Title: Proteins co-purifying with tagged human claudin-2 in dog MDCK-C7 kidney epithelial cells

Claudin-2 is a tight-junction protein that forms cation- and water-permeable paracellular channels, typical of leaky epithelia such as the proximal tubule. Tagged human claudin-2 was expressed in MDCK-C7 dog kidney cells and pulled down with GFP-binding nanobodies. The reference was a pull-down from cells expressing free cytosolic eGFP. Identification used the dog proteome database.

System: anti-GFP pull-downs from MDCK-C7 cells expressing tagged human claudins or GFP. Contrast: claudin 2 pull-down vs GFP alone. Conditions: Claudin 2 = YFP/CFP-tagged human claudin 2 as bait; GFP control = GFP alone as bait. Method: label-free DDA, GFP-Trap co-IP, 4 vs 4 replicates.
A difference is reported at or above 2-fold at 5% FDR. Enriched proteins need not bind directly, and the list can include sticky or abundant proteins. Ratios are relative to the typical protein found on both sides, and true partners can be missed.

Of 1862 proteins tested, 92 were enriched.

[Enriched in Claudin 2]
{"symbol": "CLDN2", "name": "Claudin-2", "organism": "Homo sapiens", "fold_change": "270x", "replicates_agreeing": "4/4", "q": "1e-05"}
{"symbol": "SFXN3", "name": "Sideroflexin", "organism": "Canis lupus", "fold_change": "6.4x", "replicates_agreeing": "4/4", "q": "7e-06"}
{"symbol": "SLC25A12", "name": "Solute carrier family 25 member 12", "organism": "Canis lupus", "fold_change": "6.1x", "replicates_agreeing": "4/4", "q": "1e-05"}
{"symbol": "SEC61G", "name": "Protein transport protein Sec61 subunit gamma", "organism": "Canis lupus", "fold_change": "6.1x", "replicates_agreeing": "2/2", "q": "1e-05"}
{"symbol": "SLC25A13", "name": "Solute carrier family 25 member 13", "organism": "Canis lupus", "fold_change": "4.3x", "replicates_agreeing": "4/4", "q": "3e-06"}
{"symbol": "SLC25A1", "name": "Solute carrier family 25 member 1", "organism": "Canis lupus", "fold_change": "4.3x", "replicates_agreeing": "4/4", "q": "3e-06"}
{"symbol": "DAAM1", "name": "Dishevelled associated activator of morphogenesis 1", "organism": "Canis lupus", "fold_change": "3.8x", "replicates_agreeing": "4/4", "q": "3e-05"}
{"symbol": "ACBD5", "name": "Acyl-CoA-binding domain-containing protein 5", "organism": "Canis lupus", "fold_change": "3.7x", "replicates_agreeing": "4/4", "q": "7e-06"}
{"symbol": "SLC25A25", "name": "Solute carrier family 25 member 25", "organism": "Canis lupus", "fold_change": "3.5x", "replicates_agreeing": "4/4", "q": "2e-05"}
{"symbol": "LAMC2", "name": "Laminin subunit gamma 2", "organism": "Canis lupus", "fold_change": "3.4x", "replicates_agreeing": "4/4", "q": "7e-06"}
{"symbol": "DHTKD1", "name": "Dehydrogenase E1 and transketolase domain containing 1", "organism": "Canis lupus", "fold_change": "3.2x", "replicates_agreeing": "4/4", "q": 0.004}
{"symbol": "SLC2A1", "name": "Solute carrier family 2 member 1", "organism": "Canis lupus", "fold_change": "3.2x", "replicates_agreeing": "4/4", "q": "1e-05"}
{"symbol": "J9NZZ6", "name": "Uncharacterized protein", "organism": "Canis lupus", "fold_change": "3.1x", "replicates_agreeing": "4/4", "q": "1e-05"}
{"symbol": "SLC12A4", "name": "K-Cl cotransporter", "organism": "Canis lupus", "fold_change": "3x", "replicates_agreeing": "4/4", "q": "2e-05"}
{"symbol": "SEC11A", "name": "Signal peptidase complex catalytic subunit SEC11A", "organism": "Canis lupus", "fold_change": "2.9x", "replicates_agreeing": "4/4", "q": "2e-05"}
{"symbol": "CISD2", "name": "CDGSH iron sulfur domain 2", "organism": "Canis lupus", "fold_change": "2.9x", "replicates_agreeing": "4/4", "q": "2e-05"}
{"symbol": "FADS3", "name": "Fatty acid desaturase 3", "organism": "Canis lupus", "fold_change": "2.9x", "replicates_agreeing": "4/4", "q": "1e-05"}
{"symbol": "SLC25A5", "name": "Solute carrier family 25 member 5", "organism": "Canis lupus", "fold_change": "2.8x", "replicates_agreeing": "4/4", "q": "7e-06"}
{"symbol": "PLAU", "name": "Plasminogen activator, urokinase", "organism": "Canis lupus", "fold_change": "2.7x", "replicates_agreeing": "4/4", "q": 0.002}
{"symbol": "PTGS2", "name": "Cyclooxygenase 2", "organism": "Canis lupus", "fold_change": "2.7x", "replicates_agreeing": "4/4", "q": "8e-05"}
{"symbol": "ABCD3", "name": "ATP binding cassette subfamily D member 3", "organism": "Canis lupus", "fold_change": "2.7x", "replicates_agreeing": "4/4", "q": 0.0002}
{"symbol": "TMEM33", "name": "Transmembrane protein 33", "organism": "Canis lupus", "fold_change": "2.7x", "replicates_agreeing": "4/4", "q": "5e-05"}
{"symbol": "FH", "name": "Fumarate hydratase", "organism": "Canis lupus", "fold_change": "2.7x", "replicates_agreeing": "4/4", "q": 0.0001}
{"symbol": "SLC25A6", "name": "Solute carrier family 25 member 6", "organism": "Canis lupus", "fold_change": "2.6x", "replicates_agreeing": "4/4", "q": "3e-06"}
{"symbol": "SLC25A11", "name": "Solute carrier family 25 member 11", "organism": "Canis lupus", "fold_change": "2.6x", "replicates_agreeing": "4/4", "q": "2e-05"}
{"symbol": "SLC25A4", "name": "Solute carrier family 25 member 4", "organism": "Canis lupus", "fold_change": "2.6x", "replicates_agreeing": "4/4", "q": 0.0003}
{"symbol": "ACO2", "name": "Aconitate hydratase, mitochondrial", "organism": "Canis lupus", "fold_change": "2.6x", "replicates_agreeing": "4/4", "q": "4e-05"}
{"symbol": "LPCAT4", "name": "Lysophosphatidylcholine acyltransferase 4", "organism": "Canis lupus", "fold_change": "2.6x", "replicates_agreeing": "4/4", "q": "5e-05"}
{"symbol": "RRAS2", "name": "RAS related 2", "organism": "Canis lupus", "fold_change": "2.6x", "replicates_agreeing": "4/4", "q": "1e-05"}
{"symbol": "LAMB3", "name": "Laminin subunit beta 3", "organism": "Canis lupus", "fold_change": "2.5x", "replicates_agreeing": "4/4", "q": "7e-06"}
{"symbol": "PGS1", "name": "CDP-diacylglycerol--glycerol-3-phosphate 3-phosphatidyltransferase", "organism": "Canis lupus", "fold_change": "2.5x", "replicates_agreeing": "4/4", "q": "9e-05"}
{"symbol": "CYCS", "name": "Cytochrome c", "organism": "Canis lupus", "fold_change": "2.5x", "replicates_agreeing": "4/4", "q": 0.0001}
{"symbol": "TIMM23B", "name": "Mitochondrial import inner membrane translocase subunit TIM23", "organism": "Canis lupus", "fold_change": "2.5x", "replicates_agreeing": "4/4", "q": 0.007}
{"symbol": "SPCS1", "name": "Signal peptidase complex subunit 1", "organism": "Canis lupus", "fold_change": "2.5x", "replicates_agreeing": "4/4", "q": 0.001}
{"symbol": "NDUFS6", "name": "NADH dehydrogenase [ubiquinone] iron-sulfur protein 6, mitochondrial", "organism": "Canis lupus", "fold_change": "2.4x", "replicates_agreeing": "4/4", "q": 0.0001}
{"symbol": "SLC25A3", "name": "Uncharacterized protein", "organism": "Canis lupus", "fold_change": "2.4x", "replicates_agreeing": "4/4", "q": "3e-06"}
{"symbol": "RNF5", "name": "Ring finger protein 5", "organism": "Canis lupus", "fold_change": "2.4x", "replicates_agreeing": "4/4", "q": 0.002}
{"symbol": "ARID5B", "name": "AT-rich interactive domain-containing protein 5B", "organism": "Canis lupus", "fold_change": "2.4x", "replicates_agreeing": "4/4", "q": 0.0003}
{"symbol": "ITPR3", "name": "Inositol 1,4,5-trisphosphate receptor type 3", "organism": "Canis lupus", "fold_change": "2.4x", "replicates_agreeing": "4/4", "q": "3e-05"}
{"symbol": "RGS2", "name": "Regulator of G protein signaling 2", "organism": "Canis lupus", "fold_change": "2.4x", "replicates_agreeing": "4/4", "q": "8e-05"}
{"symbol": "STK4", "name": "Serine/threonine kinase 4", "organism": "Canis lupus", "fold_change": "2.4x", "replicates_agreeing": "4/4", "q": "2e-05"}
{"symbol": "PDIA6", "name": "Uncharacterized protein", "organism": "Canis lupus", "fold_change": "2.3x", "replicates_agreeing": "4/4", "q": 0.0007}
{"symbol": "DHRS7B", "name": "Dehydrogenase/reductase 7B", "organism": "Canis lupus", "fold_change": "2.3x", "replicates_agreeing": "4/4", "q": 0.0002}
{"symbol": "ATP11A", "name": "Phospholipid-transporting ATPase", "organism": "Canis lupus", "fold_change": "2.3x", "replicates_agreeing": "4/4", "q": 0.003}
{"symbol": "ERN1", "name": "Endoplasmic reticulum to nucleus signaling 1", "organism": "Canis lupus", "fold_change": "2.3x", "replicates_agreeing": "4/4", "q": 0.0001}
{"symbol": "IFFO2", "name": "Uncharacterized protein", "organism": "Canis lupus", "fold_change": "2.2x", "replicates_agreeing": "4/4", "q": 0.0001}
{"symbol": "GJA1", "name": "Gap junction alpha-1 protein", "organism": "Canis lupus", "fold_change": "2.2x", "replicates_agreeing": "4/4", "q": 0.0003}
{"symbol": "ENTPD3", "name": "Ectonucleoside triphosphate diphosphohydrolase 3", "organism": "Canis lupus", "fold_change": "2.2x", "replicates_agreeing": "4/4", "q": 0.0002}
{"symbol": "KIAA1671", "name": "", "organism": "Canis lupus", "fold_change": "2.2x", "replicates_agreeing": "4/4", "q": 0.004}
{"symbol": "F1PAE8", "name": "Uncharacterized protein", "organism": "Canis lupus", "fold_change": "2.2x", "replicates_agreeing": "4/4", "q": 0.0001}
{"symbol": "ATP2C1", "name": "Calcium-transporting ATPase", "organism": "Canis lupus", "fold_change": "2.2x", "replicates_agreeing": "4/4", "q": "3e-05"}
{"symbol": "RASSF1", "name": "Ras association domain family member 1", "organism": "Canis lupus", "fold_change": "2.2x", "replicates_agreeing": "4/4", "q": 0.001}
{"symbol": "SIGIRR", "name": "Single Ig and TIR domain containing", "organism": "Canis lupus", "fold_change": "2.2x", "replicates_agreeing": "4/4", "q": 0.0002}
{"symbol": "OXA1L", "name": "OXA1L, mitochondrial inner membrane protein", "organism": "Canis lupus", "fold_change": "2.2x", "replicates_agreeing": "4/4", "q": 0.0001}
{"symbol": "C20H19orf70", "name": "MICOS complex subunit MIC13", "organism": "Canis lupus", "fold_change": "2.2x", "replicates_agreeing": "4/4", "q": "9e-05"}
{"symbol": "SPCS2", "name": "Signal peptidase complex subunit 2", "organism": "Canis lupus", "fold_change": "2.2x", "replicates_agreeing": "4/4", "q": "8e-05"}
{"symbol": "ZDHHC18", "name": "Palmitoyltransferase", "organism": "Canis lupus", "fold_change": "2.1x", "replicates_agreeing": "4/4", "q": 0.002}
{"symbol": "DGAT1", "name": "O-acyltransferase", "organism": "Canis lupus", "fold_change": "2.1x", "replicates_agreeing": "4/4", "q": 0.0002}
{"symbol": "UQCRFS1", "name": "Cytochrome b-c1 complex subunit Rieske, mitochondrial", "organism": "Canis lupus", "fold_change": "2.1x", "replicates_agreeing": "4/4", "q": 0.002}
{"symbol": "TRIM59", "name": "Tripartite motif containing 59", "organism": "Canis lupus", "fold_change": "2.1x", "replicates_agreeing": "4/4", "q": 0.002}
{"symbol": "SELENOS", "name": "Selenoprotein S", "organism": "Canis lupus", "fold_change": "2.1x", "replicates_agreeing": "4/4", "q": 0.0001}
{"symbol": "ATAD1", "name": "ATPase family, AAA domain containing 1", "organism": "Canis lupus", "fold_change": "2.1x", "replicates_agreeing": "4/4", "q": 0.0002}
{"symbol": "SGPP1", "name": "Sphingosine-1-phosphate phosphatase 1", "organism": "Canis lupus", "fold_change": "2.1x", "replicates_agreeing": "4/4", "q": 0.0005}
{"symbol": "MICAL2", "name": "Microtubule associated monooxygenase, calponin and LIM domain containing 2", "organism": "Canis lupus", "fold_change": "2.1x", "replicates_agreeing": "4/4", "q": 0.0002}
{"symbol": "PYCR1", "name": "Pyrroline-5-carboxylate reductase", "organism": "Canis lupus", "fold_change": "2x", "replicates_agreeing": "4/4", "q": 0.008}
{"symbol": "PLEKHG3", "name": "Pleckstrin homology and RhoGEF domain containing G3", "organism": "Canis lupus", "fold_change": "2x", "replicates_agreeing": "4/4", "q": 0.0003}
{"symbol": "SEC61B", "name": "Protein transport protein Sec61 subunit beta", "organism": "Canis lupus", "fold_change": "2x", "replicates_agreeing": "4/4", "q": 0.0001}
{"symbol": "TIMM29", "name": "Translocase of inner mitochondrial membrane 29", "organism": "Canis lupus", "fold_change": "2x", "replicates_agreeing": "4/4", "q": 0.03}
{"symbol": "LBR", "name": "Lamin B receptor", "organism": "Canis lupus", "fold_change": "2x", "replicates_agreeing": "4/4", "q": 0.0007}
{"symbol": "TINAGL1", "name": "Tubulointerstitial nephritis antigen like 1", "organism": "Canis lupus", "fold_change": "2x", "replicates_agreeing": "4/4", "q": 0.0005}

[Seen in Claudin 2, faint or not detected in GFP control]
{"gene_name": "CARS2", "name": "Cysteinyl-tRNA synthetase 2, mitochondrial", "replicates_detected": "4/4"}
{"gene_name": "SLU7", "name": "SLU7 homolog, splicing factor", "replicates_detected": "4/4"}
{"gene_name": "GPX1", "name": "Glutathione peroxidase", "replicates_detected": "4/4"}
{"gene_name": "ZDHHC6", "name": "Palmitoyltransferase", "replicates_detected": "4/4"}
{"gene_name": "SDCBP", "name": "Uncharacterized protein", "replicates_detected": "4/4"}
{"gene_name": "UBAC2", "name": "UBA domain containing 2", "replicates_detected": "4/4"}
{"gene_name": "DGKE", "name": "Diacylglycerol kinase", "replicates_detected": "4/4"}
{"gene_name": "ZDHHC13", "name": "Palmitoyltransferase", "replicates_detected": "4/4"}
{"gene_name": "MLYCD", "name": "Uncharacterized protein", "replicates_detected": "4/4"}
{"gene_name": "PIGG", "name": "Phosphatidylinositol glycan anchor biosynthesis class G", "replicates_detected": "4/4"}
{"gene_name": "LCLAT1", "name": "Lysocardiolipin acyltransferase 1", "replicates_detected": "4/4"}
{"gene_name": "CLDN6", "name": "Claudin", "replicates_detected": "4/4"}
{"gene_name": "SLC38A10", "name": "Solute carrier family 38 member 10", "replicates_detected": "4/4"}
{"gene_name": "SEL1L", "name": "Uncharacterized protein", "replicates_detected": "4/4"}
{"gene_name": "ADAM12", "name": "ADAM metallopeptidase domain 12", "replicates_detected": "4/4"}
{"gene_name": "PNPLA8", "name": "Patatin like phospholipase domain containing 8", "replicates_detected": "4/4"}
{"gene_name": "GK5", "name": "Glycerol kinase 5 (putative)", "replicates_detected": "4/4"}
{"gene_name": "EPN2", "name": "Epsin 2", "replicates_detected": "4/4"}
{"gene_name": "C7H18orf21", "name": "Chromosome 7 C18orf21 homolog", "replicates_detected": "4/4"}
{"gene_name": "SETD2", "name": "SET domain containing 2", "replicates_detected": "4/4"}
{"gene_name": "RNF169", "name": "Ring finger protein 169", "replicates_detected": "4/4"}
{"gene_name": "SMURF1", "name": "SMAD specific E3 ubiquitin protein ligase 1", "replicates_detected": "4/4"}

Claudin-2 itself is by far the most enriched protein, which confirms that the bait was captured. Many of the other enriched proteins are mitochondrial inner-membrane carriers (SLC25A1, A4, A5, A6, A11, A12, A13 and A25) and ER membrane proteins, which often co-purify with overexpressed membrane baits. A dog claudin annotated as claudin-6 was detected in the claudin-2 pull-downs but not in the GFP control.